# Ribonuclease T2 protein rnst-2 (rnst-2), Caenorhabditis elegans

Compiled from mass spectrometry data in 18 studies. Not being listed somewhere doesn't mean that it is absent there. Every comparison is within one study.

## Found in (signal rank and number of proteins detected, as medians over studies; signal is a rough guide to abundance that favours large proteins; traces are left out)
adult worm  #990 of 1900 (1 study)
young adult  #1600 of 5200 (2 studies, 1300 to 2000)
dauer larva  #1300 of 3100 (1 study)
embryo  #1100 of 1900 (1 study)
whole body  #2100 of 5100 (5 studies, 1800 to 2300)
whole animal  #2200 of 5200 (2 studies, 1400 to 3000)
L4 larva  #2500 of 6000 (1 study)
whole organism  #2100 of 3800 (5 studies, 1900 to 2600)
larva  #1900 of 3300 (1 study)

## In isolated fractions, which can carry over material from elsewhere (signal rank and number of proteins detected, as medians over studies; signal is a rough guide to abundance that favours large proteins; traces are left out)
L4 larva, mitochondria  #1700 of 5900 (1 study)

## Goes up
adult day 10 vs adult day 1, in single whole adult Caenorhabditis elegans worms: 1.7× (n=10)
day 6 vs day 0, wild type, in insoluble protein aggregates from Caenorhabditis elegans: 4.4× (n=3)
adult day 12 vs adult day 2, both control RNAi, in whole adult Caenorhabditis elegans worms fed E. coli HT115: 2.9× (n=5)

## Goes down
cisplatin (300 ug/ml, 6 h) vs untreated, in 1-day-old adult Caenorhabditis elegans wild-type worms: 1.4× (n=4)